Title: uvrB, UvrABC system protein B in Bordetella pertussis

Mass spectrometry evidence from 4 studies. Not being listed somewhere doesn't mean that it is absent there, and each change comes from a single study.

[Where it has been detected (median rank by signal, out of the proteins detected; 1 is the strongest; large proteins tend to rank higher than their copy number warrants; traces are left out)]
• cultured cells | #970 of 1900 (2 studies, 840 to 1100)

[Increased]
• Bordetella pertussis Tohama I cultured in Steiner-Scholte medium | hfq deletion vs wild type, both in iron-replete medium | quantified only in hfq mutant iron-replete (n=4)
• Bordetella pertussis Tohama I cultured in Steiner-Scholte medium | hfq deletion vs wild type, both in iron-depleted medium | 1.7× (n=4)
• Bordetella pertussis Tohama I cultured in Steiner-Scholte medium | iron-depleted vs iron-replete medium, hfq mutant | 2× (n=4)

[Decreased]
• Bordetella pertussis Tohama I bacterial cells grown in Stainer-Scholte medium | JN1 rplN 5'-UTR mutant vs wild type | 2.3× (n=3)